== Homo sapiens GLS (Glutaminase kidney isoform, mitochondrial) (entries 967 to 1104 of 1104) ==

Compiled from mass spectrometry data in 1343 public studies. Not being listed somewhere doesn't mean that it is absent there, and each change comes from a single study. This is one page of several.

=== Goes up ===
* CPSF6 knockdown vs non-silencing control, both at 37 °C, in human U-2 OS osteosarcoma cells: 2x (n=4)
* CPSF6 knockdown vs non-silencing control, both at 32 °C, in human U-2 OS osteosarcoma cells: 1.8x (n=4)
* CPSF6 knockdown vs non-silencing control, both at 39 °C, in human U-2 OS osteosarcoma cells: 2.1x (n=4)
* 100 mM ethanol for 48 h vs untreated, in human VL-17A cells (HepG2 derivative overexpressing alcohol dehydrogenase and CYP2E1): 1.7x (n=5)

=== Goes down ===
* PeS-9 (4 µM, 48 h) vs DMSO vehicle, in human 22Rv1 prostate cancer cells: 1.5x (n=3)
* TYW2 knockout vs wild type, in human A375 melanoma cells: 1.5x (n=6)
* SARS-CoV-2 infection vs mock, in primary human brain astrocytes cultured from healthy cortical tissue: 1.5x (n=3)
* HIV-1 and SARS-CoV-2 co-infection vs mock, in primary human brain astrocytes cultured from healthy cortical tissue: 1.4x (n=3)
* c9+FTLD-TDP vs healthy control, in brain tissue from human donors: 7.7x (n=10)
* prototypic OROV BeAn infection vs mock, in brain organoids derived from human induced pluripotent stem cells: quantified only in Mock (n=3)
* novel reassortant OROV infection vs mock, in brain organoids derived from human induced pluripotent stem cells: quantified only in Mock (n=3)
* BT-549 triple-negative breast cancer cells vs non-tumorigenic MCF-10A cells, in human BT-549 breast cancer cells vs human MCF-10A breast epithelial cells: 1.9x (n=9)
* SARS-CoV-2 infection (24 h) vs mock, in human Calu-3 cells: 1.3x (n=3)
* TWS119 (7 µmol/L) vs DMSO, in chronically stimulated human primary CD8+ T cells expanded in culture: 1.8x (n=3)
* day 25 vs day 0 of differentiation, in human cerebral organoids derived from stem cells: 1.9x (n=4)
* day 43 vs day 0 of differentiation, in human cerebral organoids derived from stem cells: 1.8x (n=4)
* 1% O2 for 24 h then 24 h normoxia vs healthy normoxia, in choroid plexus organoids grown from a human stem cell line: 2.7x (n=9)
* 14 days of differentiation (PBS) vs undifferentiated, in human neural stem cells differentiated in culture for 14 days vs human neural stem cells in culture: 2.1x (n=3)
* 60 days of differentiation vs undifferentiated stem cells, in human neocortex-derived neuroepithelial stem cell cultures: 21x (n=3)
* 90 days of differentiation vs undifferentiated stem cells, in human neocortex-derived neuroepithelial stem cell cultures: 7.1x (n=3)
* 120 days of differentiation vs undifferentiated stem cells, in human neocortex-derived neuroepithelial stem cell cultures: 5.1x (n=2)
* rosiglitazone vs solvent control, in adipocytes differentiated in culture from stromal vascular fraction cells of human subcutaneous adipose tissue: 1.9x (n=7)
* neoplastic parenchyma vs histologically healthy acinar parenchyma, in microdissected parenchymal regions of pancreas from pancreatic ductal adenocarcinoma patients: 1.8x (n=9)
* cerebral amyloid angiopathy vs non-demented controls (Braak 0-3), in frontal cortex tissue homogenates from human donors: 2.4x (n=5)
* 40 µM berberine vs DMSO control, in human HCT116 colon cancer cells: 3.9x (n=3, technical repeats)
* MLN4924 vs DMSO in complete medium, in human HEK293T cells: 1.7x (n=4)
* day 11 vs day 7 of culture, in human hematopoietic stem cells cultured ex vivo: 2.5x (n=4)
* HNF4A DNA-binding domain deletion vs wild type, at day 16, in immature hepatocytes (day 16 of differentiation) derived from human embryonic stem cells: 2.6x (n=4)
* elesclomol with CuCl2 vs vehicle (DMSO), in human HT-1080 fibrosarcoma cells: 1.5x (n=3)
* ulcer edge vs paired non-involved tissue, in ileal biopsies from patients with Crohn's disease: 1.9x (n=8)
* day 7 vs day 0 of differentiation, in human imBMEP-A immortalized bone marrow erythroid progenitor cells: 9.7x (n=8)
* day 12 vs day 0 of neuronal differentiation, in H9 human embryonic stem cells differentiating into induced neurons by NGN2 induction: 1.4x (n=2)
* iPSC 201B7 vs parental dermal fibroblasts, in human induced pluripotent stem cells 201B7 vs human dermal fibroblasts HDF1388 in culture: 4.6x (n=3)
* aneurysm tissue without thrombus vs control aorta, in infrarenal abdominal aorta tissue from human adults: 2.3x (n=5)
* chronic BRAF-inhibitor resistant vs parental, both DMSO-treated, in human K029A melanoma cells: 1.4x (n=3)
* PMA vs untreated, in SNORD127-inactivated cells, in human K562 cells with SNORD127 gene inactivated: 1.7x (n=3)
* HSP90beta knockout vs empty vector, in human K562 cells: 2.2x (n=5)
* MYLIP knockdown vs non-targeting control, in lysosomes isolated by Lyso-IP from human K562 CRISPRi cells (total lysosomal extract): 1.5x (n=3)
* ATP6V1E1 knockdown vs non-targeting control, in lysosomes isolated by Lyso-IP from human K562 CRISPRi cells (total lysosomal extract): 1.5x (n=3)
* chromophobe renal cell carcinoma tumour vs adjacent healthy kidney tissue, in adjacent non-tumour kidney tissue from patients with chromophobe renal cell carcinoma: 4x (n=10)
* diabetic kidney disease vs non-diseased kidney, in formalin-fixed paraffin-embedded kidney explant tissue from humans: 1.6x (n=5)
* day 34 vs day 22 of differentiation, in kidney organoids differentiated from human induced pluripotent stem cells: 2.4x (n=3)
* differentiation day 4 (96 h) vs proliferating myoblasts (day -1), in immortalized human KM155C25 skeletal muscle satellite cells: 1.3x (n=3)
* aortic valve stenosis vs mitral valve regurgitation, in left ventricular myocardial tissue of human adults: 1.5x (n=17)
* hepatocellular carcinoma vs intrahepatic cholangiocarcinoma on normal liver, in fresh-frozen tumour tissue from patients with liver or bile duct cancers: 3.2x (n=6)
* squamous cell carcinoma vs adenocarcinoma, in early-stage non-small cell lung cancer tumours: 1.8x (n=32)
* large cell carcinoma vs adenocarcinoma, in early-stage non-small cell lung cancer tumours: 1.6x (n=22)
* large cell neuroendocrine carcinoma vs adenocarcinoma, in early-stage non-small cell lung cancer tumours: 1.5x (n=10)
* long-term estrogen-deprived (LTED) cells in their own estrogen-free medium vs parental cells in normal medium, in human MCF7 breast cancer cells: 1.5x (n=3)
* long-term estrogen deprivation vs parental regular medium, in human MCF7 breast cancer cells: 1.8x (n=3)
* NEDD4 siRNA knockdown vs control siRNA, in human MDA-MB-231 breast cancer cells: 1.3x (n=3)
* TR-57 (150 nM, 48 h) vs DMSO vehicle, in human MDA-MB-231 triple-negative breast cancer cells: 2.4x (n=11)
* formalin-fixed paraffin-embedded vs fresh frozen preservation, in WHO grade I meningioma tumour tissue from patients: 2x (n=8)
* TA shRNA knockdown vs wild type (10 days), in human MKL-1 Merkel cell carcinoma cells: 2.2x (n=3)
* 100 nM crenolanib vs DMSO control, in human MOLM-14 acute myeloid leukemia cells: 1.8x (n=3)
* M2a (M-CSF, then IL-4 and IL-13) vs M1 (GM-CSF, then LPS and IFN-γ), in primary human monocyte-derived macrophages differentiated in vitro from blood CD14+ monocytes: 9.2x (n=4)
* M2c (M-CSF, then IL-10) vs M1 (GM-CSF, then LPS and IFN-γ), in primary human monocyte-derived macrophages differentiated in vitro from blood CD14+ monocytes: 14x (n=4)
* day 10 vs day 1 of differentiation, without IGF1, in primary human myotubes differentiated in culture from skeletal muscle myoblasts in serum-free medium: 2x (n=4)
* day 10 vs day 1 of differentiation, with IGF1, in primary human myotubes differentiated in culture from skeletal muscle myoblasts in serum-free medium: 1.9x (n=4)
* IFN-γ (48 h) vs no IFN-γ, both with negative control siRNA, in human NCI-H1944 lung adenocarcinoma cells: 1.4x (n=3)
* ONECUT2 induction with doxycycline vs uninduced, in human NCI-H510 small cell lung cancer cells with doxycycline-inducible ONECUT2: 1.5x (n=4)
* day 21 neural stem cells vs day 0 iPSCs, in 3D neural stem cell spheroids derived from human SBAD2 iPSCs by neural induction vs human SBAD2 induced pluripotent stem cells: 3.2x (n=5)
* acinar cell carcinoma vs normal, in formalin-fixed paraffin-embedded pancreas tissue from people: 2x (n=9)
* pancreatoblastoma vs normal, in formalin-fixed paraffin-embedded pancreas tissue from people: 3.4x (n=9)
* pancreatic ductal adenocarcinoma vs normal, in formalin-fixed paraffin-embedded pancreas tissue from people: 2.4x (n=9)
* β-boswellic acid (50 µM, 48 h) vs untreated, in human PC-3 prostate cancer cells: 4.1x (n=3)
* day 3 vs day 0 of neuronal induction, 2D culture, in human ReNcell neural stem cells differentiated into neurons: 4.6x (n=2)
* day 8 vs day 0 of neuronal induction, 2D culture, in human ReNcell neural stem cells differentiated into neurons: 6x (n=2)
* day 18 vs day 0 of neuronal induction, 2D culture, in human ReNcell neural stem cells differentiated into neurons: 5.8x (n=2)
* day 3 vs day 0 of neuronal induction, 3D culture, in human ReNcell neural stem cells differentiated into neurons: 3x (n=2); this study has 2 more such comparisons
* differentiation for 10 days vs undifferentiated, wild type, in human SH-SY5Y neuroblastoma cells: 1.6x (n=3)
* periprosthetic joint infection vs non-infectious arthroplasty failure, in sonicate fluid from arthroplasty components removed at revision surgery from people: 2.8x (n=24)
* hTERT and SV40 T antigen immortalization vs parental cells, in human TIG-3 diploid fibroblasts and derived cell lines: 2.1x (n=4)
* TA shRNA knockdown vs wild type (10 days), in human WaGa Merkel cell carcinoma cells: 6.5x (n=3)

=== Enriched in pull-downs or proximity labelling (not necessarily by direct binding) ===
* TMEM192-HA Lyso-IP of wild type cells vs cells without HA tag, in anti-HA Lyso-IP from human ARPE19 cells: 2.4x (n=4)
* HA lysosome IP vs FLAG control IP, both DMSO-treated, in lysosome immunoprecipitates (LysoIP, HA-tagged) from patient-derived glioblastoma stem-like cells vs FLAG-tag control immunoprecipitates from patient-derived glioblastoma stem-like cells: 3.2x (n=4)
* BioID2-CLUH vs GFP-BioID2, in streptavidin pull-downs of biotinylated proteins from human HCT116 cells: quantified only in BioID2-CLUH (n=3)
* MTS-APEX2 labelling pull-down vs negative control, in streptavidin pull-downs of biotin-labelled proteins from human HEK293 cells expressing mitochondrial matrix-targeted APEX2: quantified only in MTS-APEX2 (n=3)
* CPOX-HA pull-down vs mock, in anti-HA pull-downs from human HEK293 cells: 3.5x (n=4)
* lysosomal APEX2 (LAMP1) vs cytosolic APEX2 (NES), in streptavidin pull-downs of APEX2-biotinylated proteins from human HEK293T cells: 3x (n=3)
* FLAG-USP19 pull-down vs FLAG-MXRA8 pull-down, in anti-FLAG pull-downs from human HEK293T cells: 2.3x (n=4)
* SunTag-tagged PFN1 C71G vs untagged PFN1 C71G, in streptavidin pull-downs from methanol-fixed human HEK293T cells expressing profilin 1 variants, labelled in trans with antibody-APEX2: 3x (n=3)
* SunTag-tagged PFN1 M114T vs untagged PFN1 M114T, in streptavidin pull-downs from methanol-fixed human HEK293T cells expressing profilin 1 variants, labelled in trans with antibody-APEX2: 2.6x (n=3)
* CDK5RAP2 pull-down vs no-antibody control, DMSO-treated, in centrosome-bait immunoprecipitates from iPSC-derived human neural stem cells (day 15): quantified only in CDK5RAP2 DMSO (n=4)
* CDK5RAP2 pull-down vs no-antibody control, both nocodazole-treated, in centrosome-bait immunoprecipitates from iPSC-derived human neural stem cells (day 15): quantified only in CDK5RAP2 nocodazole (n=4)
* CDK5RAP2 pull-down vs no-antibody control, in centrosome-bait immunoprecipitates from iPSC-derived human neurons (day 40): quantified only in CDK5RAP2 (n=4)
* IRF9-TurboID vs TurboID-GFP, both with IFN-α2 for 120 min, in streptavidin pull-downs of biotinylated proteins from human MRC-5/hTERT lung fibroblasts expressing TurboID fusions: quantified only in IRF9 120 min (n=3)
* endocytosed biotinylated capture vs control capture, hypoxia, in streptavidin pull-downs from patient-derived glioblastoma culture U3047MG: 3.9x (n=3)
* probe PP-2 vs parent compound without probe, in biotin-neutravidin enrichments of photo-crosslinked, clicked proteins from human SJSA-1 osteosarcoma cells: quantified only in probe (n=4)
* YFP-PML pull-down vs wild-type control pull-down, both treated with 1 uM arsenic for 2 h, in anti-GFP nanobody pull-downs from nuclear extracts of human U2OS cells: 2.6x (n=4)

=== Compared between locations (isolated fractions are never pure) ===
* embryonal carcinoma cells vs foreskin fibroblasts, in Homo sapiens: 1.7x higher (n=3)
* primary adipocytes vs stromal vascular fraction, in Homo sapiens: 2.2x lower (n=7)
* density fraction 7 (mitochondria-enriched EVs) vs fraction 4 (endo-lysosomal-enriched EVs), in extracellular vesicles isolated by density gradient from postmortem brain tissue of individuals with Alzheimer's disease: 12x higher (n=8)
* density fraction 8 vs fraction 1, in extracellular vesicles isolated by density gradient from postmortem brain tissue of individuals with Alzheimer's disease: 77x higher (n=5)
* membrane/organelle fraction vs cytosol, resting cells, in Homo sapiens CD4+ T cells: 3.3x higher (n=3)
* isolated cerebral vessels vs bulk cortical tissue, in cortical brain tissue of healthy adult humans: 6.7x lower (n=4)
* nucleus vs cytoplasm in mock-infected cells, in Homo sapiens cultured cells: 16x lower (n=4)
* fibroblasts vs embryonic stem cells, in Homo sapiens: 3.1x higher (n=3)
* fibroblastic foci vs IPF alveoli, in laser-capture microdissected formalin-fixed lung tissue from humans: 1.5x lower (n=12)
* fibroblasts vs iPSCs, in Homo sapiens: 2.6x higher (n=3)
* foreskin fibroblasts vs H9 embryonic stem cells, in Homo sapiens: 2x higher (n=3)
* foreskin fibroblasts vs HS980 embryonic stem cells, in Homo sapiens: 1.8x higher (n=3)
* nuclear vs cytoplasmic fraction, mock-infected, in Homo sapiens foreskin fibroblasts: 7.3x lower (n=3)
* tumor cell regions vs cancer-associated fibroblast regions, in Homo sapiens: 1.5x lower (n=3)
* HBMEC/ciB vs hCMEC/D3 plasma membrane, in Homo sapiens plasma membrane: 2.2x higher (n=3)
* HCT116 vs HCT15 cells, both with BSA vehicle, in Homo sapiens: 2x lower (n=6)
* microsomes vs cell lysate, in human HEK293T cells expressing cleavable epitope-tagged REEP5: 3.7x lower (n=3)
* microsomes vs cell lysate, in human HEK293T cells expressing cleavable epitope-tagged SEC61b: 3.1x lower (n=3)
* hepatic stellate cells vs hepatocytes, in Homo sapiens: 33x higher (n=3)
* HepG2 cells vs PH5CH hepatocytes, in Homo sapiens: 2x higher (n=3)
* HLE cells vs PH5CH hepatocytes, in Homo sapiens: 1.6x higher (n=3)
* Huh-7 Lunet hepatoma cells vs HEK293 cells, in Homo sapiens: 1.7x higher (n=4)
* HUVECs vs iPSCs, in Homo sapiens: 4.2x higher (n=3)
* 30,000 g pellet vs 10,000 g pellet, in extracellular vesicles from conditioned medium of human Jurkat cells: 8.6x lower (n=3)
* KURAMOCHI vs OVSAHO cells, in Homo sapiens: 4.1x higher (n=6)
* KURAMOCHI vs NIHOVCAR3 cells, in Homo sapiens: 8.1x higher (n=6)
* liver sinusoidal endothelial cells vs hepatocytes, in Homo sapiens: 4.1x higher (n=3)
* MCF-7 vs HEK293 cells, in Homo sapiens: 1.8x lower (n=3)
* MoVes vs small EVs, in extracellular vesicles from human MDA-MB-231 breast cancer cells: 28x higher (n=3)
* monocytes vs CD8+ T cells, in Homo sapiens: 23x lower (n=4)
* nucleus vs whole cell input, in human neural stem cells: 3.9x lower (n=4)
* nucleus vs cytosol, in human neural stem cells: 4.9x lower (n=4)
* hSYN1::dTomato+ neurons vs SOX2::EGFP+ progenitors at day 40, in Homo sapiens: 2.1x higher (n=3)
* hSYN1::dTomato+ neurons vs SOX2::EGFP+ progenitors at day 60, in Homo sapiens: 2.3x higher (n=3)
* hSYN1::dTomato+ neurons vs SOX2::EGFP+ progenitors at day 90, in Homo sapiens: 2.3x higher (n=3)
* hSYN1::dTomato+ neurons vs SOX2::EGFP+ progenitors at day 120, in Homo sapiens: 1.8x higher (n=3)
* islets vs exocrine tissue, non-pregnant, in Homo sapiens: 1.9x higher (n=6)
* stroma vs tumor epithelium, in Homo sapiens: 1.7x higher (n=15)
* PC3 vs 22RV1 cells, both vehicle controls in full medium, in Homo sapiens: 2.7x higher (n=2)
* RKO cells vs iPSCs, in Homo sapiens: 3.2x higher (n=3)
* skull vs vertebra, in Homo sapiens: 1.5x higher (n=15)
* small extracellular vesicles vs cell lysate, in human SW480 colorectal cancer cells: quantified only in SW480 lysate (n=3)
* small membrane-bound remnants vs cell lysate, in human SW620 colorectal cancer cells: quantified only in SW620 lysate (n=3)
* fibroblast-like synoviocytes vs mesenchymal stromal cells, in Homo sapiens: 2.3x lower (n=5)
* extracellular vesicles vs whole cell lysate, in Homo sapiens trophectoderm stem cells: 6.5x lower (n=6)
* white matter vs cortex in control brain, in laser-microdissected formalin-fixed post-mortem human brain tissue: 3.6x lower (n=3)

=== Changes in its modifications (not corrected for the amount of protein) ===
* T267 phosphorylation (O94925): 10% serum (10 min) vs untreated, in human ML-1 cells: 4.2x lower (n=4)
* Y249 phosphotyrosine (O94925): CRP-XL (10 µg/ml, 5 min) vs resting, in washed blood platelets from healthy adult volunteers: 2x lower (n=5)